Title: LTBP2 (Latent-transforming growth factor beta-binding protein 2) in Homo sapiens (entries 1 to 178 of 356)

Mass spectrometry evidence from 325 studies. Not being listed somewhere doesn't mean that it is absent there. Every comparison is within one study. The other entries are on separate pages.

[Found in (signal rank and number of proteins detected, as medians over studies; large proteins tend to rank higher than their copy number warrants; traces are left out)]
  mitral valve [#91 of 1900 (2 studies, 26 to 160)]
  aortic valve [#140 of 3800 (1 study)]
  outer annulus fibrosus [#96 of 1500 (1 study)]
  inner annulus fibrosus [#95 of 970 (1 study)]
  thoracic aorta [#280 of 6800 (1 study)]
  NP/inner annulus fibrosus [#110 of 990 (1 study)]
  cortex-derived Silk-Ovarioids [#89 of 580 (1 study)]
  gastric tumor stroma [#150 of 1500 (1 study)]
  nucleus pulposus [#110 of 830 (1 study)]
  medulla-derived Silk-Ovarioids [#96 of 580 (1 study)]
  coronary artery [#130 of 880 (1 study)]
  carotid atherosclerotic plaque [#260 of 3000 (2 studies, 250 to 270)]
  left atrial appendage [#220 of 2200 (1 study)]
  aqueous humor [#130 of 700 (7 studies, 60 to 150)]
  intervertebral disc [#190 of 1400 (1 study)]
  lens capsule [#140 of 680 (2 studies, 120 to 160)]
  lung fibroblasts on scaffold [#110 of 390 (1 study)]
  pancreatic neuroendocrine neoplasm [#480 of 7000 (1 study)]
  left ventricle myocardium [#310 of 2800 (1 study)]
  pancreatic tumor stroma [#260 of 1900 (1 study)]
  gastric tumor tissue immune cells [#250 of 1600 (1 study)]
  infrarenal aorta [#300 of 2300 (1 study)]
  carotid artery [#230 of 1300 (2 studies, 220 to 240)]
  synovial membrane [#560 of 7000 (1 study)]
  left atrium [#510 of 5300 (1 study)]
  urine [#220 of 970 (13 studies, middle half 170 to 530)]
  lung airway cells [#280 of 1500 (1 study)]
  amniotic fluid [#300 of 1800 (1 study)]
  fibroblastic foci [#330 of 2000 (2 studies, 230 to 440)]
  femoral artery [#470 of 3600 (1 study)]
  pancreatic tumor [#590 of 5100 (4 studies, 440 to 660)]
  head and neck squamous cell carcinoma tumor [#800 of 9200 (1 study)]
  pancreatic stroma [#380 of 2000 (1 study)]
  vitreous humor [#220 of 600 (4 studies, 94 to 370)]
  tumor [#730 of 6200 (1 study)]
  metastatic tumor [#460 of 2100 (1 study)]
  small airway [#530 of 2600 (1 study)]
  epithelium overlying fibroblastic foci [#520 of 2500 (1 study)]
  meningioma [#340 of 1100 (1 study)]
  ovarian carcinoma [#710 of 4400 (1 study)]
  muscle-tendon tissue [#620 of 3000 (1 study)]
  alveoli [#440 of 1400 (1 study)]
  3D bone model [#690 of 3300 (1 study)]
  olfactory mucosa [#700 of 3300 (1 study)]
  honeycomb cyst airway [#740 of 3500 (1 study)]
  lymph node perfusate [#480 of 1500 (1 study)]
  cerebrospinal fluid [#410 of 1000 (15 studies, middle half 340 to 490)]
  interventricular septum [#980 of 5400 (1 study)]
  ovarian tumor [#1100 of 7300 (3 studies, 1000 to 4100)]
  cartilage [#330 of 620 (1 study)]
  amnion [#620 of 2100 (1 study)]
  internal thoracic artery endothelial cells [#750 of 3000 (1 study)]
  heart [#920 of 4300 (2 studies, 360 to 1500)]
  thyroid gland [#900 of 4100 (2 studies, 810 to 980)]
  abdominal aorta [#340 of 600 (1 study)]
  arterial media [#360 of 670 (1 study)]
  right atrium [#1000 of 5200 (2 studies, 980 to 1100)]
  lung [#780 of 2900 (10 studies, middle half 450 to 980)]
  coronary artery endothelial cells [#1000 of 4700 (3 studies, 450 to 2300)]
  meninges [#790 of 2800 (2 studies, 790 to 800)]
  valve interstitial cells [#1300 of 7600 (1 study)]
  mature scar [#580 of 1400 (1 study)]
  liver metastasis [#1300 of 7000 (1 study)]
  MRC-5 cells [#960 of 3600 (2 studies, 640 to 1300)]
  foreskin fibroblasts [#1400 of 7200 (1 study)]
  ovary [#760 of 2300 (1 study)]
  liver spheroids [#1300 of 5900 (1 study)]
  left ventricle [#1200 of 5000 (5 studies, 1000 to 2400)]
  ARPE-19 cells [#1500 of 8300 (1 study)]
  lung tumor [#1200 of 4700 (5 studies, 390 to 1400)]
  lymph node [#760 of 2000 (1 study)]
  MRC-5 cells (Homo sapiens with Simian adenovirus Y25 with Severe acute respiratory syndrome coronavirus 2) [#1400 of 5900 (1 study)]
  coronary artery smooth muscle cells [#1200 of 3800 (1 study)]
  thyroid [#850 of 1900 (3 studies, 210 to 1100)]
  iris [#1100 of 2800 (1 study)]
  right atrial appendage [#1400 of 3900 (1 study)]
  hepatic stellate cells [#1800 of 6400 (1 study)]
  gastric tumor tissue [#850 of 1500 (1 study)]
  myotubes [#1100 of 2500 (1 study)]
  heart left ventricle [#1900 of 6800 (2 studies, 1200 to 2500)]
  endothelial colony forming cells [#2100 of 8300 (1 study)]
  DKFZ-BT40 cells [#1700 of 5600 (1 study)]
  cardiac fibroblasts [#1200 of 2400 (1 study)]
  blood outgrowth endothelial cells [#2100 of 8300 (1 study)]
  anterior lens capsule [#1800 of 5500 (1 study)]
  oral squamous cell carcinoma [#1600 of 4600 (1 study)]
  lentoid bodies [#2300 of 8700 (1 study)]
  lung alveoli [#1000 of 1700 (1 study)]
  bile duct [#1300 of 2800 (2 studies, 350 to 2200)]
  mesenchymal stem cells [#2100 of 6900 (2 studies, 980 to 3200)]
  skin [#1600 of 4100 (4 studies, 720 to 2200)]
  renal proximal tubular epithelial cells [#2200 of 7500 (1 study)]
  metastatic pancreatic ductal adenocarcinoma tumor [#2100 of 7000 (1 study)]
  DKFZ-BT66 cells [#2000 of 5700 (1 study)]
  breast tumor [#1600 of 4000 (4 studies, 1200 to 2200)]
  brown adipocytes [#1500 of 3100 (1 study)]
  articular cartilage [#1800 of 3800 (2 studies, 400 to 3200)]
  astrocytes [#2200 of 5600 (1 study)]
  trigeminal ganglion [#1400 of 2300 (1 study)]
  sonicate fluid [#1600 of 2700 (1 study)]
  melanoma tumor [#1600 of 2700 (1 study)]
  melanoma [#2300 of 6100 (2 studies, 2000 to 2700)]
  bone marrow mesenchymal stromal cells [#2100 of 4800 (2 studies, 1700 to 2500)]
  dermal fibroblasts [#2300 of 5700 (6 studies, 1100 to 2600)]
  anus [#1500 of 2600 (1 study)]
  skin fibroblasts [#2000 of 4400 (7 studies, 1100 to 3400)]
  myoblasts [#1800 of 3400 (1 study)]
  placental villi (Homo sapiens with Zika virus) [#1800 of 3200 (1 study)]
  renal proximal tubular epithelial cells (Homo sapiens with BK polyomavirus) [#2700 of 7500 (1 study)]
  nasal mucosa [#2000 of 4000 (1 study)]
  prostate [#2200 of 4700 (2 studies, 1400 to 3000)]
  HUVEC [#2800 of 7500 (4 studies, 1300 to 3500)]
  exocrine pancreas parenchyma [#1600 of 2500 (1 study)]
  gingival fibroblasts (Homo sapiens with Human alphaherpesvirus 1) [#2300 of 5200 (1 study)]
  astrocytes (Homo sapiens with Human immunodeficiency virus 1 with Severe acute respiratory syndrome coronavirus 2) [#2500 of 5600 (1 study)]
  myoblasts (Homo sapiens with Zika virus) [#1900 of 3300 (1 study)]
  endothelial cells [#2200 of 4300 (1 study)]
  placenta [#1700 of 2500 (1 study)]
  astrocytes (Homo sapiens with Severe acute respiratory syndrome coronavirus 2) [#2500 of 5600 (1 study)]
  Burkitt lymphoma tumor [#2400 of 4900 (1 study)]
  retinal pigment epithelium [#2900 of 7100 (1 study)]
  brain microvascular endothelial cells [#2500 of 5100 (2 studies, 1800 to 3100)]
  esophagus [#2700 of 5900 (2 studies, 2300 to 3000)]
  colorectal tumor [#2500 of 5100 (4 studies, 1600 to 3100)]
  cardiac endothelial cells [#3200 of 8400 (1 study)]
  breast [#2800 of 6600 (2 studies, 2000 to 3700)]
  placental villi [#2000 of 3200 (1 study)]
  kidney tubular epithelial cells [#3400 of 9200 (1 study)]
  myocardium [#1900 of 2800 (1 study)]
  pleura [#2700 of 5500 (1 study)]
  liver [#2500 of 4600 (3 studies, 970 to 4700)]
  adrenal gland [#3100 of 6900 (2 studies, 2300 to 3900)]
  medulloblastoma tumor [#3400 of 8300 (1 study)]
  bone marrow mesenchymal stem cells [#2800 of 5500 (2 studies, 2200 to 3400)]
  SCC13 cells [#2500 of 4400 (1 study)]
  craniopharyngioma [#2800 of 5300 (1 study)]
  colon [#2700 of 4800 (3 studies, 1200 to 2800)]
  dental pulp stem cells [#2600 of 4400 (1 study)]
  colorectal adenoma [#2900 of 5200 (2 studies, 2600 to 3200)]
  brain endothelial cells [#3700 of 8500 (1 study)]
  pericytes (Homo sapiens with Severe acute respiratory syndrome coronavirus 2) [#3300 of 6500 (1 study)]
  kidney endothelial cells [#3700 of 8500 (1 study)]
  occipital artery [#2600 of 4200 (1 study)]
  meibomian gland carcinoma cells [#2500 of 3800 (1 study)]
  pancreas [#3200 of 6300 (2 studies, 2300 to 4200)]
  liver endothelial cells [#3800 of 8400 (1 study)]
  medulloblastoma [#3700 of 7700 (2 studies, 3300 to 4000)]
  osteoblasts [#3600 of 7100 (1 study)]
  pericytes (Homo sapiens with Human immunodeficiency virus 1 with Severe acute respiratory syndrome coronavirus 2) [#3400 of 6500 (1 study)]
  articular chondrocytes [#2700 of 4000 (2 studies, 400 to 5000)]
  soleus muscle [#3300 of 5800 (1 study)]
  aortic endothelial cells [#4000 of 8600 (1 study)]
  lung endothelial cells [#4000 of 8500 (1 study)]
  tonsil [#3100 of 5000 (1 study)]
  1BR3-hTERT cells [#3800 of 7400 (1 study)]
  midbrain organoids [#3600 of 6300 (1 study)]
  dermal lymphatic endothelial cells [#3100 of 4600 (1 study)]
  fibroblasts (Homo sapiens with Murine respirovirus) [#3900 of 7300 (1 study)]
  fibroblasts [#3900 of 7300 (3 studies, 2700 to 5100)]
  BT40 cells [#3100 of 4600 (1 study)]
  pericytes [#3700 of 6500 (1 study)]
  aortic smooth muscle cells [#3400 of 5300 (1 study)]
  synovial fibroblasts [#3600 of 6000 (1 study)]
  PANC-1 cells [#4000 of 7200 (2 studies, 2700 to 5300)]
  HFFF2 cells [#3900 of 6700 (1 study)]
  N/TERT-1 keratinocytes [#4000 of 6900 (1 study)]
  liver sinusoidal endothelial cells [#4000 of 6800 (1 study)]
  HFFF-TERT fibroblasts (Homo sapiens with Human betaherpesvirus 5) [#4100 of 7000 (2 studies, 3000 to 5300)]
  mesangial cells [#4100 of 6800 (1 study)]
  embryoid bodies [#4700 of 9000 (1 study)]
  dermal microvascular endothelial cells [#4100 of 6500 (1 study)]
  urothelial cells (Homo sapiens with BK polyomavirus) [#4400 of 7500 (1 study)]
  kidney tubulointerstitium [#4300 of 6800 (1 study)]
  urothelial cells [#4500 of 7500 (1 study)]
  iPSC-derived retinal pigment epithelium [#4800 of 7600 (1 study)]
  HFFF-TERT fibroblasts (Homo sapiens with human cytomegalovirus) [#5000 of 7300 (1 study)]
  Merkel cell carcinoma xenograft tumor (Homo sapiens with Mus musculus) [#6300 of 11000 (1 study)]
  U2OS cells [#5800 of 9000 (2 studies, 4700 to 7000)]